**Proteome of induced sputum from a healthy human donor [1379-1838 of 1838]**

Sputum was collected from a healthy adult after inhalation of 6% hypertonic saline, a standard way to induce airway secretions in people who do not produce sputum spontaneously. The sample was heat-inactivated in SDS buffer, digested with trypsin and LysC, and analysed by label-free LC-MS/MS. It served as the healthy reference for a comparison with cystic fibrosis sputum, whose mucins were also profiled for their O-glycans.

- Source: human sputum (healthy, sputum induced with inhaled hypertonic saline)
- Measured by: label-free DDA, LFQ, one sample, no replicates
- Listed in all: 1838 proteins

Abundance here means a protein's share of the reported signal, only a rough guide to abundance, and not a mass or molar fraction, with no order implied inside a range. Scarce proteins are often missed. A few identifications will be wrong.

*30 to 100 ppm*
- ACAP2 (Arf-GAP with coiled-coil, ANK repeat and PH domain-containing protein 2)
- ACBD3 (Golgi resident protein GCP60)
- ACTR1B (Beta-centractin)
- AGR3 (Anterior gradient protein 3)
- ALAD (Delta-aminolevulinic acid dehydratase)
- ALDH4A1 (Delta-1-pyrroline-5-carboxylate dehydrogenase, mitochondrial)
- ALOX12B (Arachidonate 12-lipoxygenase, 12R-type)
- AP1M1 (AP-1 complex subunit mu-1)
- APOB (Apolipoprotein B-100)
- ARHGEF10L (Rho guanine nucleotide exchange factor 10-like protein)
- ARSA (Arylsulfatase A)
- BAG3 (BAG family molecular chaperone regulator 3)
- BDH1 (D-beta-hydroxybutyrate dehydrogenase, mitochondrial)
- BICDL2 (BICD family-like cargo adapter 2)
- BPNT1 (3'(2'),5'-bisphosphate nucleotidase 1)
- BROX (BRO1 domain-containing protein BROX)
- C1R (Complement C1r subcomponent)
- C2 (Complement C2)
- CASP1 (Caspase-1)
- CBX3 (Chromobox protein homolog 3)
- CFD (Complement factor D)
- CHI3L1 (Chitinase-3-like protein 1)
- COMMD8 (COMM domain-containing protein 8)
- CPVL (Probable serine carboxypeptidase CPVL)
- CRKL (Crk-like protein)
- DDX17 (Probable ATP-dependent RNA helicase DDX17)
- DLAT (Dihydrolipoyllysine-residue acetyltransferase component of pyruvate dehydrogenase complex, mitochondrial)
- DNAJA1 (DnaJ homolog subfamily A member 1)
- DPM1 (Dolichol-phosphate mannosyltransferase subunit 1)
- DYSF (Dysferlin)
- EGF (Pro-epidermal growth factor)
- EIF3E (Eukaryotic translation initiation factor 3 subunit E)
- ELOB (Elongin-B)
- FAM114A1 (Protein NOXP20)
- FIS1 (Mitochondrial fission 1 protein)
- FN3KRP (Ketosamine-3-kinase)
- FNTA (Protein farnesyltransferase/geranylgeranyltransferase type-1 subunit alpha)
- FUBP1 (Far upstream element-binding protein 1)
- FUT3/FUT5 (3-galactosyl-N-acetylglucosaminide 4-alpha-L-fucosyltransferase FUT3)
- G3BP1 (Ras GTPase-activating protein-binding protein 1)
- GIPC1 (PDZ domain-containing protein GIPC1)
- GORASP2 (Golgi reassembly-stacking protein 2)
- GPD1L (Glycerol-3-phosphate dehydrogenase 1-like protein)
- GTPBP1 (GTP-binding protein 1)
- GUK1 (Guanylate kinase)
- HEBP1 (Heme-binding protein 1)
- HMGCL (Hydroxymethylglutaryl-CoA lyase, mitochondrial)
- HNRNPA0 (Heterogeneous nuclear ribonucleoprotein A0)
- IDUA (Alpha-L-iduronidase)
- IMMT (MICOS complex subunit MIC60)
- ISOC1 (Isochorismatase domain-containing protein 1)
- KRT7 (Keratin, type II cytoskeletal 7)
- KTN1 (Kinectin)
- LAMTOR5 (Ragulator complex protein LAMTOR5)
- LARS1 (Leucine--tRNA ligase, cytoplasmic)
- LETM1 (Mitochondrial proton/calcium exchanger protein)
- LRRC47 (Leucine-rich repeat-containing protein 47)
- LSS (Lanosterol synthase)
- MAOB (Amine oxidase [flavin-containing] B)
- MAPK13 (Mitogen-activated protein kinase 13)
- MARS1 (Methionine--tRNA ligase, cytoplasmic)
- MATR3 (Matrin-3)
- MINPP1 (Multiple inositol polyphosphate phosphatase 1)
- MLEC (Malectin)
- MPI (Mannose-6-phosphate isomerase)
- MVK (Mevalonate kinase)
- NAGLU (Alpha-N-acetylglucosaminidase)
- NAXE (NAD(P)H-hydrate epimerase)
- NDUFA10 (NADH dehydrogenase [ubiquinone] 1 alpha subcomplex subunit 10, mitochondrial)
- NDUFA8 (NADH dehydrogenase [ubiquinone] 1 alpha subcomplex subunit 8)
- NEBL (Nebulette)
- NRBP1 (Nuclear receptor-binding protein)
- NRDC (Nardilysin)
- NUDT21 (Cleavage and polyadenylation specificity factor subunit 5)
- PAFAH1B3 (Platelet-activating factor acetylhydrolase IB subunit alpha1)
- PDHB (Pyruvate dehydrogenase E1 component subunit beta, mitochondrial)
- PLEKHO2 (Pleckstrin homology domain-containing family O member 2)
- PLS1 (Plastin-1)
- PPP1R13L (RelA-associated inhibitor)
- PPP2R5A (Serine/threonine-protein phosphatase 2A 56 kDa regulatory subunit alpha isoform)
- PPP3CA (Protein phosphatase 3 catalytic subunit alpha)
- PRMT1 (Protein arginine N-methyltransferase 1)
- PRPSAP2 (Phosphoribosyl pyrophosphate synthase-associated protein 2)
- PSMB5 (Proteasome subunit beta type-5)
- PSMB6 (Proteasome subunit beta type-6)
- PSMB8 (Proteasome subunit beta type-8)
- PSMD7 (26S proteasome non-ATPase regulatory subunit 7)
- QPCT (Glutaminyl-peptide cyclotransferase)
- RALA (Ras-related protein Ral-A)
- RBP4 (Retinol-binding protein 4)
- RELCH (RAB11-binding protein RELCH)
- RHOG (Rho-related GTP-binding protein RhoG)
- RND3 (Rho-related GTP-binding protein RhoE)
- RO60 (RNA-binding protein RO60)
- SAR1B (Small COPII coat GTPase SAR1B)
- SDCBP2 (Syntenin-2)
- SERPINB7 (Serpin B7)
- SERPINF2 (Alpha-2-antiplasmin)
- SH3GLB1 (Endophilin-B1)
- SMAP1 (Stromal membrane-associated protein 1)
- SNX6 (Sorting nexin-6)
- SNX9 (Sorting nexin-9)
- SRI (Sorcin)
- SRP54 (Signal recognition particle subunit SRP54)
- SSR4 (Translocon-associated protein subunit delta)
- STAU1 (Double-stranded RNA-binding protein Staufen homolog 1)
- STK24 (Serine/threonine-protein kinase 24)
- STMN1 (Stathmin)
- STRN (Striatin)
- STT3B (Dolichyl-diphosphooligosaccharide--protein glycosyltransferase subunit STT3B)
- SUB1 (Activated RNA polymerase II transcriptional coactivator p15)
- TES (Testin)
- TJP2 (Tight junction protein 2)
- TM9SF3 (Transmembrane 9 superfamily member 3)
- TMEM30A (Cell cycle control protein 50A)
- TRIM25 (E3 ubiquitin/ISG15 ligase TRIM25)
- TSN (Translin)
- UBE2G1 (Ubiquitin-conjugating enzyme E2 G1)
- UFL1 (E3 UFM1-protein ligase 1)
- UPF1 (Regulator of nonsense transcripts 1)
- VPS4A (Vacuolar protein sorting-associated protein 4A)
- XPO1 (Exportin-1)
- YKT6 (Synaptobrevin homolog YKT6)

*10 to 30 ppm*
- AACS (Acetoacetyl-CoA synthetase)
- ABCA13 (ATP-binding cassette sub-family A member 13)
- ABCF1 (ATP-binding cassette sub-family F member 1)
- ABHD10 (Palmitoyl-protein thioesterase ABHD10, mitochondrial)
- ACAD9 (Complex I assembly factor ACAD9, mitochondrial)
- ACADS (Short-chain specific acyl-CoA dehydrogenase, mitochondrial)
- ACOT9 (Acyl-coenzyme A thioesterase 9, mitochondrial)
- ADA2 (Adenosine deaminase 2)
- ADSL (Adenylosuccinate lyase)
- ADSS2 (Adenylosuccinate synthetase isozyme 2)
- AFM (Afamin)
- AGL (Glycogen debranching enzyme)
- AIMP2 (Aminoacyl tRNA synthase complex-interacting multifunctional protein 2)
- ALDH1A3 (Retinaldehyde dehydrogenase 3)
- ALDH6A1 (Methylmalonate-semialdehyde/malonate-semialdehyde dehydrogenase [acylating], mitochondrial)
- ALOX5 (Polyunsaturated fatty acid 5-lipoxygenase)
- ANGPTL1 (Angiopoietin-related protein 1)
- AP2A1 (AP-2 complex subunit alpha-1)
- AP2B1 (AP-2 complex subunit beta)
- AP3B1 (AP-3 complex subunit beta-1)
- AP3M1 (AP-3 complex subunit mu-1)
- APEH (Acylamino-acid-releasing enzyme)
- APPL1 (DCC-interacting protein 13-alpha)
- ASL (Argininosuccinate lyase)
- ATAD3A (ATPase family AAA domain-containing protein 3A)
- ATG3 (Ubiquitin-like-conjugating enzyme ATG3)
- ATP2A3 (Sarcoplasmic/endoplasmic reticulum calcium ATPase 3)
- BAX (Apoptosis regulator BAX)
- BID (BH3-interacting domain death agonist)
- BZW2 (eIF5-mimic protein 1)
- C5 (Complement C5)
- C9 (Complement component C9)
- CACYBP (Calcyclin-binding protein)
- CAPN7 (Calpain-7)
- CAPNS2 (Calpain small subunit 2)
- CCAR2 (Cell cycle and apoptosis regulator protein 2)
- CD82 (CD82 antigen)
- CHIT1 (Chitotriosidase-1)
- CHORDC1 (Cysteine and histidine-rich domain-containing protein 1)
- CISD2 (CDGSH iron-sulfur domain-containing protein 2)
- CLIC4 (Chloride intracellular channel protein 4)
- CLINT1 (Clathrin interactor 1)
- COASY (Bifunctional coenzyme A synthase)
- COPS2 (COP9 signalosome complex subunit 2)
- COPS5 (COP9 signalosome complex subunit 5)
- CORO7 (Coronin-7)
- CPQ (Carboxypeptidase Q)
- CPT2 (Carnitine O-palmitoyltransferase 2, mitochondrial)
- CRYZ (Quinone oxidoreductase)
- CSNK2A3/CSNK2A1 (Casein kinase II subunit alpha 3)
- CTBP1 (C-terminal-binding protein 1)
- CUL4B (Cullin-4B)
- CYBB (NADPH oxidase 2)
- CYP4F22 (Ultra-long-chain fatty acid omega-hydroxylase)
- CZIB (CXXC motif containing zinc binding protein)
- DBT (Lipoamide acyltransferase component of branched-chain alpha-keto acid dehydrogenase complex, mitochondrial)
- DDAH1 (N(G),N(G)-dimethylarginine dimethylaminohydrolase 1)
- DDRGK1 (DDRGK domain-containing protein 1)
- DDT/DDTL (D-dopachrome decarboxylase)
- DDX6 (Probable ATP-dependent RNA helicase DDX6)
- DERA (Deoxyribose-phosphate aldolase)
- DHRS7 (Dehydrogenase/reductase SDR family member 7)
- DIP2B (Disco-interacting protein 2 homolog B)
- DKC1 (H/ACA ribonucleoprotein complex subunit DKC1)
- DLD (Dihydrolipoyl dehydrogenase, mitochondrial)
- DNM1L (Dynamin-1-like protein)
- DOP1B (Protein DOP1B)
- DPP3 (Dipeptidyl peptidase 3)
- DRG2 (Developmentally-regulated GTP-binding protein 2)
- DYNC1LI2 (Cytoplasmic dynein 1 light intermediate chain 2)
- DYNLT1 (Dynein light chain Tctex-type 1)
- EIF2A (Eukaryotic translation initiation factor 2A)
- EIF2B2 (Translation initiation factor eIF2B subunit beta)
- EIF3H (Eukaryotic translation initiation factor 3 subunit H)
- EIF4A3 (Eukaryotic initiation factor 4A-III)
- EIF4G2 (Eukaryotic translation initiation factor 4 gamma 2)
- ELAVL1 (ELAV-like protein 1)
- EMC1 (ER membrane protein complex subunit 1)
- EPS15L1 (Epidermal growth factor receptor substrate 15-like 1)
- ERH (Enhancer of rudimentary homolog)
- ERMP1 (Endoplasmic reticulum metallopeptidase 1)
- ESYT2 (Extended synaptotagmin-2)
- ETFDH (Electron transfer flavoprotein-ubiquinone oxidoreductase, mitochondrial)
- EWSR1 (RNA-binding protein EWS)
- EXOC2 (Exocyst complex component 2)
- EXOC4 (Exocyst complex component 4)
- FAHD1 (Oxaloacetate tautomerase FAHD1, mitochondrial)
- FARSA (Phenylalanine--tRNA ligase alpha subunit)
- FBL (rRNA 2'-O-methyltransferase fibrillarin)
- FKBP8 (Peptidyl-prolyl cis-trans isomerase FKBP8)
- FN1 (Fibronectin)
- FUT2 (Galactoside alpha-(1,2)-fucosyltransferase 2)
- GAK (Cyclin-G-associated kinase)
- GAN (Gigaxonin)
- GATD1 (Glutamine amidotransferase-like class 1 domain-containing protein 1)
- GBA1 (Lysosomal acid glucosylceramidase)
- GCA (Grancalcin)
- GCLM (Glutamate--cysteine ligase regulatory subunit)
- GCN1 (Stalled ribosome sensor GCN1)
- GLB1 (Beta-galactosidase)
- GLYR1 (Cytokine-like nuclear factor N-PAC)
- GMFG (Glia maturation factor gamma)
- GPX4 (Phospholipid hydroperoxide glutathione peroxidase GPX4)
- GSR (Glutathione reductase, mitochondrial)
- GSS (Glutathione synthetase)
- H6PD (GDH/6PGL endoplasmic bifunctional protein)
- HDHD2 (Haloacid dehalogenase-like hydrolase domain-containing protein 2)
- HERC4 (Probable E3 ubiquitin-protein ligase HERC4)
- HGS (Hepatocyte growth factor-regulated tyrosine kinase substrate)
- HK2 (Hexokinase-2)
- HMOX2 (Heme oxygenase 2)
- HNRNPUL1 (Heterogeneous nuclear ribonucleoprotein U-like protein 1)
- HPRT1 (Hypoxanthine-guanine phosphoribosyltransferase)
- HSDL2 (Hydroxysteroid dehydrogenase-like protein 2)
- IAH1 (Isoamyl acetate-hydrolyzing esterase 1 homolog)
- IARS2 (Isoleucine--tRNA ligase, mitochondrial)
- IDH3A (Isocitrate dehydrogenase [NAD] subunit alpha, mitochondrial)
- IFT25 (Intraflagellar transport protein 25 homolog)
- IGF2R (Cation-independent mannose-6-phosphate receptor)
- ILVBL (2-hydroxyacyl-CoA lyase 2)
- IMPDH1 (Inosine-5'-monophosphate dehydrogenase 1)
- INPP1 (Inositol polyphosphate 1-phosphatase)
- IPO7 (Importin-7)
- IPO9 (Importin-9)
- ISG15 (Ubiquitin-like protein ISG15)
- IST1 (IST1 homolog)
- ITGAM (Integrin alpha-M)
- ITGAX (Integrin alpha-X)
- ITGB2 (Integrin beta-2)
- KYNU (Kynureninase)
- LACTB (Serine beta-lactamase-like protein LACTB, mitochondrial)
- LACTB2 (Endoribonuclease LACTB2)
- LAMB2 (Laminin subunit beta-2)
- LCMT1 (Leucine carboxyl methyltransferase 1)
- LGALS9/LGALS9C/LGALS9B (Galectin-9)
- LMNB2 (Lamin-B2)
- LNPK (Endoplasmic reticulum junction formation protein lunapark)
- LPCAT3 (Lysophospholipid acyltransferase 5)
- LRBA (Lipopolysaccharide-responsive and beige-like anchor protein)
- LRRC26 (Leucine-rich repeat-containing protein 26)
- LSM8 (U6 snRNA-associated Sm-like protein LSm8)
- LSR (Lipolysis-stimulated lipoprotein receptor)
- MAP2K2 (Dual specificity mitogen-activated protein kinase kinase 2)
- MAPK14 (Mitogen-activated protein kinase 14)
- MAPRE2 (Microtubule-associated protein RP/EB family member 2)
- MBOAT2 (Membrane-bound glycerophospholipid O-acyltransferase 2)
- MBOAT7 (Membrane-bound acylglycerophosphatidylinositol O-acyltransferase MBOAT7)
- MCU (Calcium uniporter protein, mitochondrial)
- MEAK7 (MTOR-associated protein MEAK7)
- MESD (LRP chaperone MESD)
- MGAT1 (Alpha-1,3-mannosyl-glycoprotein 2-beta-N-acetylglucosaminyltransferase)
- MMP10 (Stromelysin-2)
- MOB4 (MOB-like protein phocein)
- MOGS (Mannosyl-oligosaccharide glucosidase)
- MSRA (Mitochondrial peptide methionine sulfoxide reductase)
- MYO18A (Unconventional myosin-XVIIIa)
- MYO1F (Unconventional myosin-If)
- NAE1 (NEDD8-activating enzyme E1 regulatory subunit)
- NBEAL2 (Neurobeachin-like protein 2)
- NCEH1 (Neutral cholesterol ester hydrolase 1)
- NCF2 (Neutrophil cytosol factor 2)
- NCSTN (Nicastrin)
- NDUFA9 (NADH dehydrogenase [ubiquinone] 1 alpha subcomplex subunit 9, mitochondrial)
- NDUFS2 (NADH dehydrogenase [ubiquinone] iron-sulfur protein 2, mitochondrial)
- NDUFS3 (NADH dehydrogenase [ubiquinone] iron-sulfur protein 3, mitochondrial)
- NDUFV2 (NADH dehydrogenase [ubiquinone] flavoprotein 2, mitochondrial)
- NFKB1 (Nuclear factor NF-kappa-B p105 subunit)
- NLRX1 (NLR family member X1)
- NNT (NAD(P) transhydrogenase, mitochondrial)
- NOMO2/NOMO1/NOMO3 (BOS complex subunit NOMO2)
- NOP58 (Nucleolar protein 58)
- NQO2 (Ribosyldihydronicotinamide dehydrogenase [quinone])
- NUBP2 (Cytosolic Fe-S cluster assembly factor NUBP2)
- NUDT5 (ADP-sugar pyrophosphatase)
- NUP155 (Nuclear pore complex protein Nup155)
- OPA1 (Dynamin-like GTPase OPA1, mitochondrial)
- OPLAH (5-oxoprolinase)
- OSBP (Oxysterol-binding protein 1)
- OSBPL8 (Oxysterol-binding protein-related protein 8)
- PACSIN2 (Protein kinase C and casein kinase substrate in neurons protein 2)
- PAK2 (Serine/threonine-protein kinase PAK 2)
- PARP4 (Protein mono-ADP-ribosyltransferase PARP4)
- PCBD1 (Pterin-4-alpha-carbinolamine dehydratase)
- PDHA1 (Pyruvate dehydrogenase E1 component subunit alpha, somatic form, mitochondrial)
- PDLIM4 (PDZ and LIM domain protein 4)
- PDXDC1 (Pyridoxal-dependent decarboxylase domain-containing protein 1)
- PEF1 (Peflin)
- PFDN5 (Prefoldin subunit 5)
- PFKFB2 (6-phosphofructo-2-kinase/fructose-2,6-bisphosphatase 2)
- PGLYRP2 (N-acetylmuramoyl-L-alanine amidase)
- PI4K2A (Phosphatidylinositol 4-kinase type 2-alpha)
- PITHD1 (PITH domain-containing protein 1)
- PLAA (Phospholipase A-2-activating protein)
- PLBD2 (Putative phospholipase B-like 2)
- PLD1 (Phospholipase D1)
- PON1 (Serum paraoxonase/arylesterase 1)
- PPM1L (Protein phosphatase 1L)
- PPME1 (Protein phosphatase methylesterase 1)
- PRKAG1 (5'-AMP-activated protein kinase subunit gamma-1)
- PRKDC (DNA-dependent protein kinase catalytic subunit)
- PRMT5 (Protein arginine N-methyltransferase 5)
- PSMB9 (Proteasome subunit beta type-9)
- QDPR (Dihydropteridine reductase)
- RAB21 (Ras-related protein Rab-21)
- RAB27A (Ras-related protein Rab-27A)
- RAB3GAP1 (Rab3 GTPase-activating protein catalytic subunit)
- RAB3GAP2 (Rab3 GTPase-activating protein non-catalytic subunit)
- RAB5A (Ras-related protein Rab-5A)
- RABGGTA (Geranylgeranyl transferase type-2 subunit alpha)
- RAE1 (mRNA export factor RAE1)
- RANBP1 (Ran-specific GTPase-activating protein)
- RANBP9 (Ran-binding protein 9)
- RANGAP1 (Ran GTPase-activating protein 1)
- RBBP9 (Serine hydrolase RBBP9)
- RBM8A (RNA-binding protein 8A)
- RETN (Resistin)
- RMDN1 (Regulator of microtubule dynamics protein 1)
- RNASE2 (Non-secretory ribonuclease)
- RP2 (Protein XRP2)
- RPS6KA1 (Ribosomal protein S6 kinase alpha-1)
- RRAGC (Ras-related GTP-binding protein C)
- RTRAF (RNA transcription, translation and transport factor protein)
- RUFY1 (RUN and FYVE domain-containing protein 1)
- SACM1L (Phosphatidylinositol-3-phosphatase SAC1)
- SAE1 (SUMO-activating enzyme subunit 1)
- SDHA (Succinate dehydrogenase [ubiquinone] flavoprotein subunit, mitochondrial)
- SEC11A (Signal peptidase complex catalytic subunit SEC11A)
- SEC23B (Protein transport protein Sec23B)
- SELENOF (Selenoprotein F)
- SEPHS1 (Selenide, water dikinase 1)
- SEPTIN10 (Septin-10)
- SEPTIN5 (Septin-5)
- SEPTIN6 (Septin-6)
- SEPTIN9 (Septin-9)
- SERPINA6 (Corticosteroid-binding globulin)
- SERPINB8 (Serpin B8)
- SF3B1 (Splicing factor 3B subunit 1)
- SF3B3 (Splicing factor 3B subunit 3)
- SFXN1 (Sideroflexin-1)
- SH3BP1/BARGIN (SH3 domain-binding protein 1)
- SIGLEC5 (Sialic acid-binding Ig-like lectin 5)
- SKIC2 (Superkiller complex protein 2)
- SLC25A11 (Mitochondrial 2-oxoglutarate/malate carrier protein)
- SLC25A24 (Mitochondrial adenyl nucleotide antiporter SLC25A24)
- SLC3A2 (Amino acid transporter heavy chain SLC3A2)
- SLC44A2 (Choline transporter-like protein 2)
- SMPD1 (Sphingomyelin phosphodiesterase)
- SMPDL3A (Cyclic GMP-AMP phosphodiesterase SMPDL3A)
- SNRNP200 (U5 small nuclear ribonucleoprotein 200 kDa helicase)
- SNU13 (NHP2-like protein 1)
- SNX5 (Sorting nexin-5)
- SPTBN1 (Spectrin beta chain, non-erythrocytic 1)
- SPTLC1 (Serine palmitoyltransferase 1)
- SRP72 (Signal recognition particle subunit SRP72)
- SRPRA (Signal recognition particle receptor subunit alpha)
- SRPRB (Signal recognition particle receptor subunit beta)
- SRSF1 (Serine/arginine-rich splicing factor 1)
- SSB (Lupus La protein)
- SSBP1 (Single-stranded DNA-binding protein, mitochondrial)
- STAMBP (STAM-binding protein)
- STAT3 (Signal transducer and activator of transcription 3)
- STK38 (Serine/threonine-protein kinase 38)
- STT3A (Dolichyl-diphosphooligosaccharide--protein glycosyltransferase subunit STT3A)
- STX4 (Syntaxin-4)
- SULT1A1/SULT1A2 (Sulfotransferase 1A1)
- SUMF2 (Inactive C-alpha-formylglycine-generating enzyme 2)
- SYNE1 (Nesprin-1)
- TFRC (Transferrin receptor protein 1)
- TGFBI (Transforming growth factor-beta-induced protein ig-h3)
- TKFC (Triokinase/FMN cyclase)
- TM9SF4 (Transmembrane 9 superfamily member 4)
- TMED5 (Transmembrane emp24 domain-containing protein 5)
- TMT1A (Thiol S-methyltransferase TMT1A)
- TNFAIP8 (Tumor necrosis factor alpha-induced protein 8)
- TNPO1 (Transportin-1)
- TNPO2 (Transportin-2)
- TNPO3 (Transportin-3)
- TOP1 (DNA topoisomerase 1)
- TOR1B (Torsin-1B)
- TP53I3 (Quinone oxidoreductase PIG3)
- TPP2 (Tripeptidyl-peptidase 2)
- TRADD (Tumor necrosis factor receptor type 1-associated DEATH domain protein)
- TRIM28 (Transcription intermediary factor 1-beta)
- TSNAX (Translin-associated protein X)
- TXNRD1 (Thioredoxin reductase 1, cytoplasmic)
- UACA (Uveal autoantigen with coiled-coil domains and ankyrin repeats)
- UBA5 (Ubiquitin-like modifier-activating enzyme 5)
- UBA7 (Ubiquitin-like modifier-activating enzyme 7)
- UBE2M (NEDD8-conjugating enzyme Ubc12)
- UCHL5 (Ubiquitin carboxyl-terminal hydrolase isozyme L5)
- UPP1 (Uridine phosphorylase 1)
- UQCR10 (Cytochrome b-c1 complex subunit 9)
- UQCRFS1 (Cytochrome b-c1 complex subunit Rieske, mitochondrial)
- USP15 (Ubiquitin carboxyl-terminal hydrolase 15)
- USP7 (Ubiquitin carboxyl-terminal hydrolase 7)
- USP9X (Ubiquitin carboxyl-terminal hydrolase 9X)
- VPS11 (Vacuolar protein sorting-associated protein 11 homolog)
- WDR26 (WD repeat-containing protein 26)
- YBX3 (Y-box-binding protein 3)
- YOD1 (Ubiquitin thioesterase OTU1)

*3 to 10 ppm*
- APOBR (Apolipoprotein B receptor)
- ATP1A1 (Sodium/potassium-transporting ATPase subunit alpha-1)
- ATP6V0A1 (V-type proton ATPase 116 kDa subunit a 1)
- CYP4F3/CYP4F2 (Cytochrome P450 4F3)
- DDB1 (DNA damage-binding protein 1)
- FLOT1 (Flotillin-1)
- FLOT2 (Flotillin-2)
- FMNL1 (Formin-like protein 1)
- GALNS (N-acetylgalactosamine-6-sulfatase)
- GNS (N-acetylglucosamine-6-sulfatase)
- GRK2 (Beta-adrenergic receptor kinase 1)
- HSD17B11 (Estradiol 17-beta-dehydrogenase 11)
- IQGAP2 (Ras GTPase-activating-like protein IQGAP2)
- MAN2B1 (Lysosomal alpha-mannosidase)
- MAP2K3 (Dual specificity mitogen-activated protein kinase kinase 3)
- ME2 (NAD-dependent malic enzyme, mitochondrial)
- MICAL1 ([F-actin]-monooxygenase MICAL1)
- NCF4 (Neutrophil cytosol factor 4)
- NCKAP1L (Nck-associated protein 1-like)
- PLCG2 (1-phosphatidylinositol 4,5-bisphosphate phosphodiesterase gamma-2)
- PRKAR1A (cAMP-dependent protein kinase type I-alpha regulatory subunit)
- PRKCD (Protein kinase C delta type)
- PTPRC (Receptor-type tyrosine-protein phosphatase C)
- RAB44 (Ras-related protein Rab-44)
- RNF213 (E3 ubiquitin-protein ligase RNF213)
- RPIA (Ribose-5-phosphate isomerase)
- SERPINB10 (Serpin B10)
- SIRPA/SIRPB1 (Tyrosine-protein phosphatase non-receptor type substrate 1)
- STK10 (Serine/threonine-protein kinase 10)
- STK4 (Serine/threonine-protein kinase 4)
- SYK (Tyrosine-protein kinase SYK)
- THEMIS2 (Protein THEMIS2)
- TOR1AIP1 (Torsin-1A-interacting protein 1)
- WASHC4 (WASH complex subunit 4)
- ZYX (Zyxin)

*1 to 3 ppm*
- CAD (Multifunctional protein CAD)
- DNAJC13 (DnaJ homolog subfamily C member 13)